## CENPK, Centromere protein K, Homo sapiens

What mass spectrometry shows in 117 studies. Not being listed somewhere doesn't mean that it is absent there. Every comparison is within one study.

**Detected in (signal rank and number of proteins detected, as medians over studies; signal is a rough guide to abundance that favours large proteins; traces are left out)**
  PNT1A cells  #1100 of 5300 (1 study)
  peripheral blood leukemia cells  #1500 of 5600 (3 studies, 1500 to 1700)
  chorionic villi  #930 of 1500 (1 study)
  AML blasts  #1800 of 5000 (1 study)
  CD34+ bone marrow cells  #1800 of 4100 (1 study)
  22Rv1 cells  #2100 of 5100 (2 studies, 1500 to 2800)
  HMC3 cells  #2900 of 8100 (2 studies, 2600 to 3100)
  Hs 578T cells  #2800 of 5500 (1 study)
  SK-MEL-239 cells  #2700 of 4700 (1 study)
  T-REx-293 cells  #3500 of 7100 (2 studies, 1800 to 5100)
  cervical squamous cell carcinoma cells  #3300 of 6300 (1 study)
  Ramos cells  #3500 of 6600 (1 study)
  PANC-1 cells  #4000 of 7800 (1 study)
  IMR-90 cells  #3900 of 7500 (1 study)
  NALM-6 cells  #4100 of 8100 (1 study)
  Jurkat cells  #3600 of 6400 (4 studies, 2700 to 5600)
  HaCaT cells  #3800 of 6600 (1 study)
  Flp-In 293 cells  #4100 of 7700 (1 study)
  SNU-C5 cells  #4200 of 8000 (1 study)
  SNU-C5 cells (Homo sapiens with Escherichia coli)  #4500 of 9100 (1 study)
  MM.1S cells  #4300 of 8300 (1 study)
  T-ALL cells  #4200 of 7500 (1 study)
  hESC-derived organoids  #4100 of 7200 (1 study)
  SNU-423 cells  #4000 of 6600 (1 study)
  SEM cells  #4400 of 8100 (1 study)
  HAP1 cells  #4500 of 8500 (2 studies, 4500 to 4600)
  HT-1080 cells  #4700 of 8900 (1 study)
  MCF7 cells  #4000 of 6400 (3 studies, 2500 to 5800)
  HEK293T cells  #4400 of 7600 (9 studies, middle half 3600 to 4600)
  PEO1 cells  #4000 of 6300 (1 study)
  SUM159PT cells  #4100 of 6800 (2 studies, 4100 to 4200)
  H460 cells  #4100 of 6500 (1 study)
  embryoid bodies  #4400 of 7200 (1 study)
  PC-3 cells  #4100 of 6400 (3 studies, 1300 to 6300)
  K562 cells  #4300 of 6900 (6 studies, 3300 to 4800)
  HUVEC-CS cells  #4000 of 5900 (1 study)
  A375R cells  #3900 of 5600 (1 study)
  Flp-In T-REx 293 cells  #4800 of 8300 (1 study)
  HCT116 cells  #4600 of 7700 (2 studies, 3700 to 5600)
  SW1990 cells  #4400 of 7000 (1 study)
  A549 cells  #4700 of 7900 (3 studies, 4300 to 4800)
  SW480 cells  #4900 of 8500 (1 study)
  OVCAR-3 cells  #4600 of 7300 (1 study)
  induced pluripotent stem cells  #4800 of 8000 (5 studies, 4700 to 5100)
  OV231 cells  #4600 of 7200 (1 study)
  U2OS cells  #4900 of 8000 (3 studies, 3300 to 6400)
  MDA-MB-231 cells  #5400 of 9300 (3 studies, 3300 to 6300)
  U937 cells  #4800 of 7300 (1 study)
  KYSE-270 cells  #5200 of 8300 (1 study)
  SH-SY5Y cells  #5200 of 8200 (2 studies, 4600 to 5800)
  MDA-MB-468 cells  #6000 of 11000 (1 study)
  HEK293 cells  #4900 of 7100 (6 studies, 3800 to 5700)
  RC-K8 cells  #5300 of 7800 (1 study)
  prostate cancer cells  #6000 of 9600 (1 study)
  SU.86.86 cells  #5500 of 7900 (1 study)
  lymphoma cell lines  #6000 of 9100 (1 study)
  NCI-H660 cells  #6200 of 9500 (1 study)
  embryonic stem cells  #6100 of 9000 (1 study)
  D283 Med cells  #6500 of 9600 (1 study)
  1321N1 cells  #7400 of 11000 (1 study)

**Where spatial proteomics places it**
  nucleus  HEK293 cells

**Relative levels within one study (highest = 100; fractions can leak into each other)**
  bone cancer cell lines 100, esophagus cancer cell lines 69, endometrium cancer cell lines 65, pancreas cancer cell lines 57, down to pleura cancer cell lines 34
  CAL-51 cells 100, T47D cells 71, HCC1143 cells 65, MCF7 cells 64, down to HCC1419 cells 41
  fractions of neural stem cells: nucleus 100, whole 38, cytosol 34

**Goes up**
  ITM2B knockdown vs control, in migrasomes purified from human 786-O renal carcinoma cells: 1.5-fold (n=3)
  doxycycline-induced EWSR1-FLI1 knockdown vs untreated, in human A673 Ewing sarcoma cells with doxycycline-inducible EWSR1-FLI1 shRNA: 1.9-fold (n=3)
  EBV infection (4 days) vs uninfected, in primary B cells isolated from human peripheral blood and cultured: 7.9-fold (n=3)
  EBV infection (7 days) vs uninfected, in primary B cells isolated from human peripheral blood and cultured: 7.1-fold (n=3)
  EBV infection (14 days) vs uninfected, in primary B cells isolated from human peripheral blood and cultured: 6.2-fold (n=3)
  EBV infection (28 days) vs uninfected, in primary B cells isolated from human peripheral blood and cultured: 7.2-fold (n=3)
  doxycycline-induced EWSR1-FLI1 knockdown vs untreated, in human EW-1 Ewing sarcoma cells with doxycycline-inducible EWSR1-FLI1 shRNA: 1.5-fold (n=3)
  doxycycline-induced EWSR1-FLI1 knockdown vs untreated, in human EW-22 Ewing sarcoma cells with doxycycline-inducible EWSR1-FLI1 shRNA: 1.5-fold (n=3)
  MLN4924 (2 µM, 24 h) vs DMSO, in human HEK293T cells: 1.8-fold (n=3)
  MG132 vs DMSO in complete medium, in human HEK293T cells: 2.5-fold (n=4)
  MLN4924 vs DMSO in complete medium, in human HEK293T cells: 2.1-fold (n=4)
  MG132 vs DMSO in cysteine-free medium, in human HEK293T cells: 1.7-fold (n=4)
  MLN4924 vs DMSO in cysteine-free medium, in human HEK293T cells: 1.8-fold (n=4)
  15 h (M/early G1) vs 0 h after release from palbociclib arrest, in human hTERT-RPE-1 cells synchronised with palbociclib: 1.3-fold (n=2)
  iPSC 201B7 vs parental dermal fibroblasts, in human induced pluripotent stem cells 201B7 vs human dermal fibroblasts HDF1388 in culture: quantified only in iPSC (n=3)
  chronic BRAF-inhibitor resistant vs parental, both DMSO-treated, in human K029A melanoma cells: 1.3-fold (n=3)
  pitavastatin plus GGPP vs pitavastatin alone, in BRAF-inhibitor resistant cells, in human K029A melanoma cells: 1.6-fold (n=3)
  squamous cell carcinoma vs adenocarcinoma, in early-stage non-small cell lung cancer tumours: 1.3-fold (n=32)
  large cell carcinoma vs adenocarcinoma, in early-stage non-small cell lung cancer tumours: 1.4-fold (n=22)
  large cell neuroendocrine carcinoma vs adenocarcinoma, in early-stage non-small cell lung cancer tumours: 1.9-fold (n=10)
  doxycycline-induced EWSR1-FLI1 knockdown vs untreated, in human RD-ES Ewing sarcoma cells with doxycycline-inducible EWSR1-FLI1 shRNA: 1.7-fold (n=3)
  H2O2 (60 min) vs untreated, in chromatin fraction of human U2OS cells: 1.9-fold (n=4)

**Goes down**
  6 Gy irradiation (48 h) vs untreated, in PBRM1 knockout cells, in human 1BR3-hTERT immortalized fibroblasts: 2.7-fold (n=2)
  gefitinib (48 h) vs untreated, both with control siRNA, in human A431 epidermoid carcinoma cells: 1.5-fold (n=3)
  cisplatin vs dimethylformamide vehicle, in human A549 lung carcinoma cells: 2.4-fold (n=5)
  doxycycline-induced EWSR1-ERG knockdown vs untreated, in human CHLA-25 Ewing sarcoma cells with doxycycline-inducible EWSR1-ERG shRNA: 1.5-fold (n=3)
  Torin plus ATR inhibitor vs Torin alone, in cultured human cells (FamC set): 1.3-fold (n=4)
  14 days of differentiation (PBS) vs undifferentiated, in human neural stem cells differentiated in culture for 14 days vs human neural stem cells in culture: quantified only in undifferentiated (n=3)
  embryoid body differentiation vs undifferentiated stem cells, in embryoid bodies differentiated from human HS980 embryonic stem cells vs human HS980 embryonic stem cells: 1.5-fold (n=3)
  doxycycline-induced EWSR1-ERG knockdown vs untreated, in human EW-3 Ewing sarcoma cells with doxycycline-inducible EWSR1-ERG shRNA: 1.5-fold (n=3)
  gefitinib-resistant HCC827/GR vs parental HCC827, in human HCC827 lung adenocarcinoma cells: 3.7-fold (n=3)
  CB039 (24 h) vs DMSO, in human HCT-116 colon cancer cells: 2.2-fold (n=4)
  CB093 (24 h) vs DMSO, in human HCT-116 colon cancer cells: 1.7-fold (n=4)
  auxin-induced UPF1 depletion (24 h) vs DMSO, in human HCT116 cells with auxin-inducible degron-tagged UPF1: 1.7-fold (n=4)
  BI03058451 (1 µM, 24 h) vs DMSO, in human HEK293 cells: 1.5-fold (n=3)
  cycloheximide (100 µg/ml, 24 h) vs DMSO, in human HEK293 cells: 1.5-fold (n=3)
  CC-885 (1 µM, 24 h) vs DMSO, in human HEK293 cells: 1.4-fold (n=3)
  hypoxia (1% O2, 1 week) vs normoxia (21% O2), in human HEK293 wild-type cells: 1.7-fold (n=3)
  replicative senescent vs proliferative, in NP-40-soluble fraction of human IMR90 lung fibroblasts: 1.6-fold (n=4)
  replicative senescent vs proliferative, both ATP-supplemented, in NP-40-soluble fraction of human IMR90 lung fibroblasts: 1.7-fold (n=4)
  replicative senescent vs proliferative, in total lysate of human IMR90 lung fibroblasts: quantified only in Proliferative (n=4)
  Inflachromene (5 days) vs untreated, in proliferative early-passage human IMR90 lung fibroblasts: quantified only in untreated (n=3)
  replicative senescence vs proliferative, in human IMR90 lung fibroblasts: 1.5-fold (n=4)
  day 7 of neuronal induction vs undifferentiated iPSCs, in human iPSC-derived cells carrying doxycycline-inducible NGN2, cultured feeder-free: quantified only in iPSC (n=3)
  day 14 of neuronal induction vs undifferentiated iPSCs, in human iPSC-derived cells carrying doxycycline-inducible NGN2, cultured feeder-free: 4.5-fold (n=3)
  day 60 vs day 5 of maturation, wild type, in human iPSC-derived cardiomyocytes: 16-fold (n=3)
  day 17 of differentiation vs day 0, in human induced pluripotent stem cells differentiated into keratinocytes in culture: 2.6-fold (n=5)
  day 7 of neuronal differentiation vs undifferentiated iPSCs, in human KOLF2.1J iPSCs differentiated into neurons in culture: quantified only in day 0 (n=5)
  day 10 of neuronal differentiation vs undifferentiated iPSCs, in human KOLF2.1J iPSCs differentiated into neurons in culture: quantified only in day 0 (n=5)
  day 14 of neuronal differentiation vs undifferentiated iPSCs, in human KOLF2.1J iPSCs differentiated into neurons in culture: quantified only in day 0 (n=5)
  day 21 of neuronal differentiation vs undifferentiated iPSCs, in human KOLF2.1J iPSCs differentiated into neurons in culture: quantified only in day 0 (n=5)
  day 4 of differentiation vs day 0 iPSCs, in human Ff-I01 iPSCs differentiated into hepatocyte-like cells in 2D culture: 2.6-fold (n=2)
  day 7 of differentiation vs day 0 iPSCs, in human Ff-I01 iPSCs differentiated into hepatocyte-like cells in 2D culture: 1.8-fold (n=3)
  day 9 of differentiation vs day 0 iPSCs, in human Ff-I01 iPSCs differentiated into hepatocyte-like cells in 2D culture: 2.1-fold (n=3)
  day 11 of differentiation vs day 0 iPSCs, in human Ff-I01 iPSCs differentiated into hepatocyte-like cells in 2D culture: 2.7-fold (n=3); this study has 3 more such comparisons
  activation for 6 h vs unstimulated, in human Jurkat T cells: 1.7-fold (n=3)
  pitavastatin (24 h) vs DMSO, in BRAF-inhibitor resistant cells, in human K029A melanoma cells: 1.5-fold (n=3)
  differentiation day 2 (48 h) vs proliferating myoblasts (day -1), in immortalized human KM155C25 skeletal muscle satellite cells: 1.7-fold (n=3)
  differentiation day 3 (72 h) vs proliferating myoblasts (day -1), in immortalized human KM155C25 skeletal muscle satellite cells: 1.9-fold (n=3)
  differentiation day 4 (96 h) vs proliferating myoblasts (day -1), in immortalized human KM155C25 skeletal muscle satellite cells: 2-fold (n=3)
  palbociclib (7 days) vs DMSO, in serum-containing medium, in human MDA-MB-231 breast cancer cells: 2.5-fold (n=2)
  palbociclib (7 days) vs DMSO, serum-free medium for the last 24 h, in human MDA-MB-231 breast cancer cells: 2.1-fold (n=3)
  palbociclib (24 h) vs DMSO, in human MM.1S multiple myeloma cells: 1.6-fold (n=2)
  YKL-06-102 (24 h) vs DMSO, in human MM.1S multiple myeloma cells: 1.4-fold (n=2)
  IFN-γ (48 h) vs no IFN-γ, both with negative control siRNA, in human NCI-H1944 lung adenocarcinoma cells: 1.5-fold (n=3)
  IFN-γ (48 h) vs no IFN-γ, both with PTP4A1 siRNA, in human NCI-H1944 lung adenocarcinoma cells: 1.6-fold (n=3)
  RMC-7977 (24 h) vs DMSO, in human PANC-1 pancreatic cancer cells: 1.6-fold (n=3)
  RMC-7977 (168 h) vs DMSO, in human PANC-1 pancreatic cancer cells: 2.1-fold (n=3)
  5 uM brequinar (24 h) vs DMSO, in human PaTu-8988T pancreatic cancer cells: 1.3-fold (n=3)
  retinoic acid in 10% FBS for 6 days vs undifferentiated, in human SH-SY5Y neuroblastoma cells: 63-fold (n=3)
  hypoxia vs normoxia, both at pH 6.4, in human SW1222 colorectal cancer cells: 2.8-fold (n=3)
  Nutlin-3a (24 h) vs DMSO, in parental cells, in human U2OS osteosarcoma cells: 2-fold (n=10)
  Nutlin-3a (24 h) vs DMSO, in RFX7 knock-out cells, in human U2OS osteosarcoma cells: 2.4-fold (n=10)

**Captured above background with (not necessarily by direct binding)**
  PLK1-3HA pull-down vs control pull-down, in anti-HA pull-downs from human cultured cells arrested in mitosis with nocodazole and treated with BI-2536: 7.7-fold (n=6)
  BirA*Flag-tLT330 pull-down vs BirA*Flag alone, in streptavidin pull-downs from human HEK293 cells: 7.3-fold (n=3)

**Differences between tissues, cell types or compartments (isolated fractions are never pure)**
  nucleus vs whole cell input, in human neural stem cells: 2.6-fold higher (n=4)
  nucleus vs cytosol, in human neural stem cells: 2.9-fold higher (n=4)

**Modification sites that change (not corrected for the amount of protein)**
  T91 phosphorylation (Q9BS16): 10% serum (10 min) vs untreated, in human DLD-1 cells: 200-fold higher (n=4)